Rattus norvegicus Adenosine 5'-monophosphoramidase HINT1 (Hint1)

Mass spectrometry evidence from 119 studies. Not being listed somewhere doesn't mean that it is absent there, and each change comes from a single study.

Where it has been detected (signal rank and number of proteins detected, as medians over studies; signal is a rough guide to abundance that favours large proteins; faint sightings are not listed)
cerebellum molecular layer [no. 29 of 5100 (1 study)]
cerebellar white matter [no. 35 of 4900 (1 study)]
PC12 cells [no. 47 of 3600 (3 studies, 46 to 140)]
testis [no. 57 of 3000 (4 studies, 38 to 75)]
submandibular gland [no. 120 of 4700 (1 study)]
Sertoli cells [no. 120 of 4400 (1 study)]
lung [no. 130 of 5100 (3 studies, 120 to 200)]
kidney [no. 120 of 4000 (6 studies, 94 to 250)]
medial amygdala [no. 140 of 4500 (1 study)]
spleen [no. 110 of 2600 (1 study)]
spinal cord [no. 160 of 5500 (4 studies, 120 to 330)]
thymus [no. 160 of 3800 (1 study)]
cultured neuronal cells [no. 200 of 6300 (1 study)]
skeletal muscle [no. 130 of 2600 (2 studies, 120 to 150)]
trigeminal ganglion [no. 190 of 4800 (1 study)]
brain [no. 160 of 3200 (9 studies, middle half 150 to 200)]
INS-1 cells [no. 210 of 5000 (1 study)]
INS-1 832/13 cells [no. 200 of 3200 (1 study)]
left atrium [no. 260 of 5600 (1 study)]
muscle [no. 140 of 1400 (1 study)]
kidney tubules [no. 300 of 5900 (1 study)]
blood [no. 140 of 1400 (1 study)]
cardiomyocytes [no. 240 of 3500 (4 studies, 75 to 1500)]
right atrium [no. 330 of 5700 (1 study)]
right ventricle [no. 240 of 3200 (2 studies, 230 to 260)]
neocortex [no. 260 of 3300 (1 study)]
liver [no. 260 of 3300 (13 studies, middle half 160 to 420)]
ovary [no. 230 of 2400 (1 study)]
astrocytes [no. 220 of 2200 (2 studies, 190 to 260)]
bone marrow mesenchymal stromal cells [no. 410 of 7300 (1 study)]
left ventricle [no. 360 of 5400 (1 study)]
hippocampus [no. 320 of 4200 (10 studies, middle half 200 to 1400)]
cerebral cortex [no. 330 of 3900 (1 study)]
plantaris muscle [no. 180 of 1100 (1 study)]
bronchoalveolar lavage fluid [no. 180 of 1100 (1 study)]
spermatocytes [no. 380 of 4300 (1 study)]
RCS cells [no. 350 of 3400 (1 study)]
glomerulus [no. 490 of 6200 (1 study)]
primitive heart tube [no. 550 of 7100 (1 study)]
spermatids [no. 430 of 4200 (1 study)]
heart left ventricle [no. 380 of 3000 (6 studies, 120 to 1300)]
spinal dorsal horn [no. 290 of 1700 (1 study)]
nucleus accumbens [no. 550 of 5900 (2 studies, 160 to 940)]
retina [no. 160 of 520 (2 studies, 140 to 190)]
INS-1E cells [no. 610 of 6300 (2 studies, 410 to 800)]
medial prefrontal cortex [no. 520 of 4500 (1 study)]
heart [no. 360 of 2100 (14 studies, middle half 290 to 520)]
oligodendrocyte precursor cells [no. 460 of 3400 (1 study)]
colon [no. 340 of 1800 (1 study)]
primary hepatocytes [no. 390 of 2200 (1 study)]
NR8383 cells [no. 520 of 3700 (2 studies, 480 to 550)]
periodontal ligament [no. 220 of 600 (1 study)]
cardiac fibroblasts [no. 480 of 2800 (1 study)]
cochlea [no. 410 of 2000 (1 study)]
liver microtissues [no. 280 of 880 (1 study)]
visual cortex [no. 420 of 1900 (1 study)]
cortical neurons [no. 570 of 3300 (2 studies, 120 to 1000)]
heart ventricle [no. 480 of 2100 (1 study)]
heart primordium [no. 880 of 7200 (1 study)]
tibialis anterior muscle [no. 270 of 640 (1 study)]
gastrocnemius muscle [no. 230 of 400 (1 study)]
ependymal cells [no. 390 of 1100 (1 study)]
lateral septum [no. 750 of 3800 (1 study)]
frontal cortex [no. 930 of 5800 (2 studies, 280 to 1600)]
atrial cardiomyocytes [no. 820 of 4400 (1 study)]
C6 cells [no. 500 of 1100 (2 studies, 260 to 740)]
urine [no. 670 of 1900 (1 study)]
NR8383 macrophages [no. 570 of 1300 (1 study)]
neurointermediate lobe of pituitary [no. 1900 of 7400 (2 studies, 1100 to 2700)]
cardiomyocyte-neuron co-culture [no. 1700 of 2500 (1 study)]

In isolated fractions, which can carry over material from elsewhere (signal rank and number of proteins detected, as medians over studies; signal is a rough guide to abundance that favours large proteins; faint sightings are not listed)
INS-1E cells, cytoplasm [no. 110 of 6800 (1 study)]
cultured neuronal cells, culture medium [no. 120 of 2900 (1 study)]
PC12 cells, culture medium [no. 170 of 1600 (2 studies, 94 to 250)]
primary hepatocytes, culture medium [no. 130 of 720 (1 study)]
outer renal cortex, depleted of abundant proteins [no. 190 of 1500 (1 study)]
juxtamedullary renal cortex, depleted of abundant proteins [no. 220 of 1500 (1 study)]
prefrontal cortex, synaptosol [no. 200 of 850 (1 study)]
NR8383 cells, culture medium [no. 190 of 780 (1 study)]
prefrontal cortex, cytosol [no. 250 of 1200 (2 studies)]
liver, microsomes [no. 1000 of 5400 (1 study)]
hippocampus, synaptoneurosomes [no. 1000 of 3800 (1 study)]

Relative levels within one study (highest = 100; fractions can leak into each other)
skeletal muscle 100, heart 100, testis 93, liver 91, down to lung 36
testis 100, kidney 71, skeletal muscle 49, lung 36
fractions of INS-1E cells: cytoplasm 100, whole 23, nucleus 1, membranes 1

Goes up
serum-free culture medium of rat C6 glioma cells; 100 µM proprotein convertase inhibitor vs DMSO: 2.2-fold (n=3)
membrane-enriched fraction of rat L6 myoblast cell line differentiated into myotubes; 3 days of differentiation vs undifferentiated myoblasts: 1.4-fold (n=3)
membrane-enriched fraction of rat L6 myoblast cell line differentiated into myotubes; 7-day myotubes vs undifferentiated myoblasts: 2.2-fold (n=3)
rat RCS chondrosarcoma cells; Torin1 vs untreated, Tex264 knockout: 1.5-fold (n=4)

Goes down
colonic epithelial cells isolated from male Wistar Munich rats; bile acid diet (1% w/w, 10 days) vs control diet: 1.4-fold (n=5)
neonatal rat ventricular myocytes in culture; Tbx18 transduction vs GFP transduction: 1.6-fold (n=5)

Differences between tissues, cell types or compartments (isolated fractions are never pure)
Rattus norvegicus brain; synaptic vesicle fraction vs synaptosome fraction: 12-fold lower (n=3)
Rattus norvegicus; cardiac fibroblasts vs cardiomyocytes: 2.1-fold lower (n=3)
Rattus norvegicus INS-1E cells; cytoplasm vs total lysate: 3.1-fold higher (n=3)
Rattus norvegicus INS-1E cells; membrane fraction vs total lysate: 48-fold lower (n=3)
Rattus norvegicus INS-1E cells; nucleus vs total lysate: 33-fold lower (n=3)
Rattus norvegicus; kidney vs lung: 2.7-fold higher (n=8, technical repeats)
Rattus norvegicus; lung vs kidney: 2.1-fold lower (n=4)
Rattus norvegicus; skeletal muscle vs liver, both fresh frozen: 1.7-fold higher (n=4)
heart tissue of rats; right atrium vs right ventricle: 1.6-fold lower (n=3)
Rattus norvegicus; testis vs liver, both fresh frozen: 2.1-fold higher (n=4)